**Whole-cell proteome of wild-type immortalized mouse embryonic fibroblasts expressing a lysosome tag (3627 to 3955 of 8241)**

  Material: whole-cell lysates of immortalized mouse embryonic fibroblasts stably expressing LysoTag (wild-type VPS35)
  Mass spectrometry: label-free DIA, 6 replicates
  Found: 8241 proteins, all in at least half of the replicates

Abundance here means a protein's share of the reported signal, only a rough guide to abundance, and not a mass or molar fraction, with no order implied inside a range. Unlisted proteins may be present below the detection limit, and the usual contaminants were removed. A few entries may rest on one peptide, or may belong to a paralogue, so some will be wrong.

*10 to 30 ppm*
  Aarsd1 (Alanyl-tRNA editing protein Aarsd1)
  Abcb7 (Iron-sulfur clusters transporter ABCB7, mitochondrial)
  Acp6 (Lysophosphatidic acid phosphatase type 6)
  Adhfe1 (Hydroxyacid-oxoacid transhydrogenase, mitochondrial)
  Agpat2 (1-acyl-sn-glycerol-3-phosphate acyltransferase beta)
  Ahsa2 (Activator of 90 kDa heat shock protein ATPase homolog 2)
  Aldh3a1/Aldh3a2 (Aldehyde dehydrogenase, dimeric NADP-preferring)
  Alg11 (GDP-Man:Man(3)GlcNAc(2)-PP-Dol alpha-1,2-mannosyltransferase)
  Alg9 (Alpha-1,2-mannosyltransferase ALG9)
  Amot (Angiomotin)
  Anapc7 (Anaphase-promoting complex subunit 7)
  Arb2a (Cotranscriptional regulator ARB2A)
  Arhgap11a (Rho GTPase-activating protein 11A)
  Arhgap29 (Rho GTPase-activating protein 29)
  Arhgap5 (Rho GTPase-activating protein 5)
  Arl15 (ADP-ribosylation factor-like protein 15)
  Ascc2 (Activating signal cointegrator 1 complex subunit 2)
  Aspscr1 (Tether containing UBX domain for GLUT4)
  Atad2 (ATPase family AAA domain-containing protein 2)
  Aurkb (Aurora kinase B)
  Babam1 (BRISC and BRCA1-A complex member 1)
  Bacc1 (BPTF-associated chromatin complex component 1)
  Bag1 (BAG family molecular chaperone regulator 1)
  Bcl2l1 (Bcl-2-like protein 1)
  Bicd1/Bicd2 (Protein bicaudal D homolog 1)
  Bloc1s5 (Biogenesis of lysosome-related organelles complex 1 subunit 5)
  Bmp2k (BMP-2-inducible protein kinase)
  Brd2 (Bromodomain-containing protein 2)
  Camkk1 (Calcium/calmodulin-dependent protein kinase kinase 1)
  Camkk2 (Calcium/calmodulin-dependent protein kinase kinase 2)
  Carhsp1 (Calcium-regulated heat stable protein 1)
  Carnmt1 (Carnosine N-methyltransferase)
  Ccdc127 (Coiled-coil domain-containing protein 127)
  Ccdc9 (Coiled-coil domain-containing protein 9)
  Ccnb1 (G2/mitotic-specific cyclin-B1)
  Ccnd1 (G1/S-specific cyclin-D1)
  Cd151 (CD151 antigen)
  Cd34 (Hematopoietic progenitor cell antigen CD34)
  Cdc20 (Cell division cycle protein 20 homolog)
  Cdca8 (Borealin)
  Cdh11 (Cadherin-11)
  Cdk16/Cdk18/Cdk17 (Cyclin-dependent kinase 16)
  Cdk2ap1 (Cyclin-dependent kinase 2-associated protein 1)
  Cdkl4 (Cyclin-dependent kinase-like 4)
  Cenpa (Histone H3-like centromeric protein A)
  Cercam (Inactive glycosyltransferase 25 family member 3)
  Cert1 (Ceramide transfer protein)
  Champ1 (Chromosome alignment-maintaining phosphoprotein 1)
  Chchd6 (MICOS complex subunit Mic25)
  Chp1 (Calcineurin B homologous protein 1)
  Chst14 (Carbohydrate sulfotransferase 14)
  Clip2 (CAP-Gly domain-containing linker protein 2)
  Cmpk2 (UMP-CMP kinase 2, mitochondrial)
  Cnot9 (CCR4-NOT transcription complex subunit 9)
  Cobll1 (Cordon-bleu protein-like 1)
  Cog1 (Conserved oligomeric Golgi complex subunit 1)
  Cog5 (Conserved oligomeric Golgi complex subunit 5)
  Col16a1 (Collagen alpha-1(XVI) chain)
  Cops7b (COP9 signalosome complex subunit 7b)
  Coq7 (NADPH-dependent 3-demethoxyubiquinone 3-hydroxylase, mitochondrial)
  Cpt1a (Carnitine O-palmitoyltransferase 1, liver isoform)
  Creb1 (Cyclic AMP-responsive element-binding protein 1)
  Ctdspl2 (CTD small phosphatase-like protein 2)
  Ctnnal1 (Alpha-catulin)
  Cxadr (Coxsackievirus and adenovirus receptor homolog)
  Cybc1 (Cytochrome b-245 chaperone 1)
  Cyhr1
  Dbr1 (Lariat debranching enzyme)
  Dcp1a (mRNA-decapping enzyme 1A)
  Dcxr (L-xylulose reductase)
  Dda1 (DET1- and DDB1-associated protein 1)
  Decr2 (Peroxisomal 2,4-dienoyl-CoA reductase [(3E)-enoyl-CoA-producing])
  Dennd10 (DENN domain-containing protein 10)
  Dennd2b (DENN domain-containing protein 2B)
  Dera (Deoxyribose-phosphate aldolase)
  Dgcr8 (Microprocessor complex subunit DGCR8)
  Dhcr24 (Delta(24)-sterol reductase)
  Dido1 (Death-inducer obliterator 1)
  Dmac1 (Distal membrane-arm assembly complex protein 1)
  Dmap1 (DNA methyltransferase 1-associated protein 1)
  Dnajb12 (DnaJ homolog subfamily B member 12)
  Dnajb6 (DnaJ homolog subfamily B member 6)
  Dnajc25 (DnaJ homolog subfamily C member 25)
  Dnase2 (Deoxyribonuclease-2-alpha)
  Dnmt3a (DNA (cytosine-5)-methyltransferase 3A)
  Dse (Dermatan-sulfate epimerase)
  Dysf (Dysferlin)
  Ehbp1 (EH domain-binding protein 1)
  Ehmt2 (Histone-lysine N-methyltransferase EHMT2)
  Eif4enif1 (Eukaryotic translation initiation factor 4E transporter)
  Ensa (Alpha-endosulfine)
  Exoc1 (Exocyst complex component 1)
  Exoc8 (Exocyst complex component 8)
  Exog (Nuclease EXOG, mitochondrial)
  Ext2 (Exostosin-2)
  Fabp3 (Fatty acid-binding protein, heart)
  Fam136a (Protein FAM136A)
  Fam168a (Protein FAM168A)
  Fcsk (L-fucose kinase)
  Fnta (Protein farnesyltransferase/geranylgeranyltransferase type-1 subunit alpha)
  Fntb (Protein farnesyltransferase subunit beta)
  Fosl2 (Fos-related antigen 2)
  Fpgs (Folylpolyglutamate synthase, mitochondrial)
  Fyttd1 (UAP56-interacting factor)
  Gabpa (GA-binding protein alpha chain)
  Gabrd (Gamma-aminobutyric acid receptor subunit delta)
  Gadd45gip1 (Large ribosomal subunit protein mL64)
  Galk2 (N-acetylgalactosamine kinase)
  Gbp2 (Guanylate-binding protein 2)
  Gcat (2-amino-3-ketobutyrate coenzyme A ligase, mitochondrial)
  Gga2 (ADP-ribosylation factor-binding protein GGA2)
  Gnpnat1 (Glucosamine 6-phosphate N-acetyltransferase)
  Gopc (Golgi-associated PDZ and coiled-coil motif-containing protein)
  Gpat3 (Glycerol-3-phosphate acyltransferase 3)
  Gpr180 (Integral membrane protein GPR180)
  Gpsm1 (G-protein-signaling modulator 1)
  Gss (Glutathione synthetase)
  Gtf2a2 (Transcription initiation factor IIA subunit 2)
  Guk1 (Guanylate kinase)
  H2-Q8 (H-2 class I histocompatibility antigen, Q8 alpha chain)
  Hdac4 (Histone deacetylase 4)
  Heatr5a (HEAT repeat-containing protein 5A)
  Hmg20a (High mobility group protein 20A)
  Hoxd13 (Homeobox protein Hox-D13)
  Hs6st2 (Heparan-sulfate 6-O-sulfotransferase 2)
  Hsd17b7 (3-keto-steroid reductase/17-beta-hydroxysteroid dehydrogenase 7)
  Iap (IgE-binding protein)
  Igsf10 (Immunoglobulin superfamily member 10)
  Inppl1 (Phosphatidylinositol 3,4,5-trisphosphate 5-phosphatase 2)
  Ints12 (Integrator complex subunit 12)
  IntS13 (Integrator complex subunit 13)
  Ints4 (Integrator complex subunit 4)
  Ints8 (Integrator complex subunit 8)
  Irf2bp1 (Interferon regulatory factor 2-binding protein 1)
  Isg20l2 (Interferon-stimulated 20 kDa exonuclease-like 2)
  Itm2c (Integral membrane protein 2C)
  Jagn1 (Protein jagunal homolog 1)
  Jtb (Protein JTB)
  Keap1 (Kelch-like ECH-associated protein 1)
  Kiaa2013 (Uncharacterized protein KIAA2013)
  Kif1c/Kif1b (Kinesin-like protein KIF1C)
  Klhl9/Klhl13 (Kelch-like protein 9)
  Knop1 (Lysine-rich nucleolar protein 1)
  Lactb (Serine beta-lactamase-like protein LACTB, mitochondrial)
  Lamtor5 (Ragulator complex protein LAMTOR5)
  Lats1 (Serine/threonine-protein kinase LATS1)
  Lpgat1 (Acyl-CoA:lysophosphatidylglycerol acyltransferase 1)
  Ltv1 (Protein LTV1 homolog)
  Maff (Transcription factor MafF)
  Mapk14 (Mitogen-activated protein kinase 14)
  Marchf5 (E3 ubiquitin-protein ligase MARCHF5)
  Mavs (Mitochondrial antiviral-signaling protein)
  Mboat7 (Membrane-bound acylglycerophosphatidylinositol O-acyltransferase MBOAT7)
  Mdp1 (Magnesium-dependent phosphatase 1)
  Mecom (Histone-lysine N-methyltransferase MECOM)
  Mettl16 (RNA N(6)-adenosine-methyltransferase METTL16)
  Mff (Mitochondrial fission factor)
  Micos13 (MICOS complex subunit MIC13)
  Mlkl (Mixed lineage kinase domain-like protein)
  Morc3 (MORC family CW-type zinc finger protein 3)
  Mpi (Mannose-6-phosphate isomerase)
  Mpst (3-mercaptopyruvate sulfurtransferase)
  Mrpl27 (Large ribosomal subunit protein bL27m)
  Mrpl3 (Large ribosomal subunit protein uL3m)
  Mrpl33 (Large ribosomal subunit protein bL33m)
  Mrpl40 (Large ribosomal subunit protein mL40)
  Mrpl49 (Large ribosomal subunit protein mL49)
  Mrrf (Ribosome-recycling factor, mitochondrial)
  Mtrf1l (Peptide chain release factor 1-like, mitochondrial)
  Mvk (Mevalonate kinase)
  Myo9a/Myo9b (Unconventional myosin-IXa)
  Ncapd3 (Condensin-2 complex subunit D3)
  Ncapg2 (Condensin-2 complex subunit G2)
  Nceh1 (Neutral cholesterol ester hydrolase 1)
  Ncs1 (Neuronal calcium sensor 1)
  Ndc80 (Kinetochore protein NDC80 homolog)
  Ndufaf1 (Complex I intermediate-associated protein 30, mitochondrial)
  Ndufaf7 (Protein arginine methyltransferase NDUFAF7, mitochondrial)
  Ndufb1 (NADH dehydrogenase [ubiquinone] 1 beta subcomplex subunit 1)
  Neo1 (Neogenin)
  Nol12 (Nucleolar protein 12)
  Nol8 (Nucleolar protein 8)
  Nop9 (Nucleolar protein 9)
  Nosip (Nitric oxide synthase-interacting protein)
  Nqo2 (Ribosyldihydronicotinamide dehydrogenase [quinone])
  Nsd3 (Histone-lysine N-methyltransferase NSD3)
  Nubp2 (Cytosolic Fe-S cluster assembly factor NUBP2)
  Nudt16/Nudt16l1 (U8 snoRNA-decapping enzyme)
  Nynrin (Protein NYNRIN)
  Oga (Protein O-GlcNAcase)
  Orc4 (Origin recognition complex subunit 4)
  Osbpl8 (Oxysterol-binding protein-related protein 8)
  Osmr (Oncostatin-M-specific receptor subunit beta)
  Oxr1 (Oxidation resistance protein 1)
  Pard6b/Pard6g (Partitioning defective 6 homolog beta)
  Pcm1 (Pericentriolar material 1 protein)
  Pcyt2 (Ethanolamine-phosphate cytidylyltransferase)
  Pde12 (2',5'-phosphodiesterase 12)
  Pdpr (Pyruvate dehydrogenase phosphatase regulatory subunit, mitochondrial)
  Pelo (Protein pelota homolog)
  Pex3 (Peroxisomal biogenesis factor 3)
  Pfkp (ATP-dependent 6-phosphofructokinase, platelet type)
  Pgm3 (Phosphoacetylglucosamine mutase)
  Phactr4 (Phosphatase and actin regulator 4)
  Phf23 (PHD finger protein 23)
  Pias1/Pias2 (E3 SUMO-protein ligase PIAS1)
  Pih1d1 (PIH1 domain-containing protein 1)
  Pip4k2c (Phosphatidylinositol 5-phosphate 4-kinase type-2 gamma)
  Pithd1 (PITH domain-containing protein 1)
  Plekhg5 (Pleckstrin homology domain-containing family G member 5)
  Plxna1/Plxna3 (Plexin-A1)
  Pnisr (Arginine/serine-rich protein PNISR)
  Pogz (Pogo transposable element with ZNF domain)
  Pole4 (DNA polymerase epsilon subunit 4)
  Polr1e (DNA-directed RNA polymerase I subunit RPA49)
  Polr2k (DNA-directed RNA polymerases I, II, and III subunit RPABC4)
  Ppfia2 (Liprin-alpha-2)
  Ppp1r9b (Neurabin-2)
  Ppp4c (Serine/threonine-protein phosphatase 4 catalytic subunit)
  Ppp4r1 (Serine/threonine-protein phosphatase 4 regulatory subunit 1)
  Ppp5c (Serine/threonine-protein phosphatase 5)
  Prkacb (cAMP-dependent protein kinase catalytic subunit beta)
  Prkci (Protein kinase C iota type)
  Prrx1 (Paired mesoderm homeobox protein 1)
  Pten (Phosphatidylinositol 3,4,5-trisphosphate 3-phosphatase and dual-specificity protein phosphatase PTEN)
  Ptma (Prothymosin alpha)
  Ptp4a1 (Protein tyrosine phosphatase type IVA 1)
  Ptpn21 (Tyrosine-protein phosphatase non-receptor type 21)
  Ptrh1 (Probable peptidyl-tRNA hydrolase)
  Pus1 (Pseudouridylate synthase 1 homolog)
  Q922M7 (Ashwin)
  Rab24 (Ras-related protein Rab-24)
  Rabgap1 (Rab GTPase-activating protein 1)
  Rabggtb (Geranylgeranyl transferase type-2 subunit beta)
  Ranbp10 (Ran-binding protein 10)
  Ranbp9 (Ran-binding protein 9)
  Rars2 (Probable arginine--tRNA ligase, mitochondrial)
  Rbm26 (RNA-binding protein 26)
  Rbm4/Rbm4b (RNA-binding protein 4)
  Rdh14 (Retinol dehydrogenase 14)
  Rif1 (Telomere-associated protein RIF1)
  Rint1 (RAD50-interacting protein 1)
  Riok1 (Serine/threonine-protein kinase RIO1)
  Riox2 (Ribosomal oxygenase 2)
  Rmdn1 (Regulator of microtubule dynamics protein 1)
  Rnaseh2c (Ribonuclease H2 subunit C)
  Rnf126 (E3 ubiquitin-protein ligase RNF126)
  Robo1 (Roundabout homolog 1)
  Rp2 (Protein XRP2)
  Rsrc2 (Arginine/serine-rich coiled-coil protein 2)
  Rtf1 (RNA polymerase-associated protein RTF1 homolog)
  Rufy1 (RUN and FYVE domain-containing protein 1)
  Sc5d (Lathosterol oxidase)
  Scamp2 (Secretory carrier-associated membrane protein 2)
  Serpinb1a (Leukocyte elastase inhibitor A)
  Sf3b5 (Splicing factor 3B subunit 5)
  Sfxn2 (Sideroflexin-2)
  Sipa1 (Signal-induced proliferation-associated protein 1)
  Sirt2 (NAD-dependent protein deacetylase sirtuin-2)
  Slc27a1 (Long-chain fatty acid transport protein 1)
  Slc33a1 (Acetyl-coenzyme A transporter 1)
  Slc44a1 (Choline transporter-like protein 1)
  Slc66a3 (Solute carrier family 66 member 3)
  Smad4 (Mothers against decapentaplegic homolog 4)
  Smarcd1/Smarcd3 (SWI/SNF-related matrix-associated actin-dependent regulator of chromatin subfamily D member 1)
  Smc5 (Structural maintenance of chromosomes protein 5)
  Smc6 (Structural maintenance of chromosomes protein 6)
  Smpd2 (Sphingomyelin phosphodiesterase 2)
  Spg7 (Mitochondrial inner membrane m-AAA protease component paraplegin)
  Spout1 (28S rRNA (uridine-N(3))-methyltransferase)
  Sqle (Squalene monooxygenase)
  Sra1 (Steroid receptor RNA activator 1)
  Srfbp1 (Serum response factor-binding protein 1)
  Srgap2 (SLIT-ROBO Rho GTPase-activating protein 2)
  Stk11 (Serine/threonine-protein kinase STK11)
  Ston1 (Stonin-1)
  Surf1 (Surfeit locus protein 1)
  Suz12 (Polycomb protein Suz12)
  Tacc2 (Transforming acidic coiled-coil-containing protein 2)
  Taf9 (Transcription initiation factor TFIID subunit 9)
  Taf9b/Taf9 (Transcription initiation factor TFIID subunit 9B)
  Tbcd (Tubulin-specific chaperone D)
  Tcf25 (Ribosome quality control complex subunit TCF25)
  Timm22 (Mitochondrial import inner membrane translocase subunit Tim22)
  Tmbim6 (Bax inhibitor 1)
  Tmem176b (Transmembrane protein 176B)
  Tmem245 (Transmembrane protein 245)
  Tmem59 (Transmembrane protein 59)
  Tmem87a (Transmembrane protein 87A)
  Top3a/Top3b (DNA topoisomerase 3-alpha)
  Tox4 (TOX high mobility group box family member 4)
  Trappc2l (Trafficking protein particle complex subunit 2-like protein)
  Trappc5 (Trafficking protein particle complex subunit 5)
  Trex1 (Three-prime repair exonuclease 1)
  Trmt6 (tRNA (adenine(58)-N(1))-methyltransferase non-catalytic subunit TRM6)
  Ttc28 (Tetratricopeptide repeat protein 28)
  Ttc39b (Tetratricopeptide repeat protein 39B)
  Ttc9 (Tetratricopeptide repeat protein 9A)
  Tubgcp3 (Gamma-tubulin complex component 3)
  Tusc3 (Dolichyl-diphosphooligosaccharide--protein glycosyltransferase subunit TUSC3)
  Ube2a (Ubiquitin-conjugating enzyme E2 A)
  Ube2j2 (Ubiquitin-conjugating enzyme E2 J2)
  Ubp1/Tfcp2 (Upstream-binding protein 1)
  Uck1/Uck2 (Uridine-cytidine kinase 1)
  Ufsp2 (Ufm1-specific protease 2)
  Unc5b (Netrin receptor UNC5B)
  Usp8 (Ubiquitin carboxyl-terminal hydrolase 8)
  Vcpip1 (Deubiquitinating protein VCPIP1)
  Virma (Protein virilizer homolog)
  Vma22 (Vacuolar ATPase assembly protein VMA22)
  Vps26c (Vacuolar protein sorting-associated protein 26C)
  Vps39 (Vam6/Vps39-like protein)
  Vrk2 (Serine/threonine-protein kinase VRK2)
  Wapl (Wings apart-like protein homolog)
  Wdr11 (WD repeat-containing protein 11)
  Wdr75 (WD repeat-containing protein 75)
  Wiz (Protein Wiz)
  Wtap (Pre-mRNA-splicing regulator WTAP)
  Yif1a (Protein YIF1A)
  Ypel5 (Protein yippee-like 5)
  Yrdc (Threonylcarbamoyl-AMP synthase)
  Zc3h13 (Zinc finger CCCH domain-containing protein 13)
  Zc3hc1 (Zinc finger C3HC-type protein 1)
  Zdhhc13 (Palmitoyltransferase ZDHHC13)
  Zdhhc5 (Palmitoyltransferase ZDHHC5)
  Zfp36l2 (mRNA decay activator protein ZFP36L2)
  Zmym2 (Zinc finger MYM-type protein 2)
  Zpr1 (Zinc finger protein ZPR1)
  Zwilch (Protein zwilch homolog)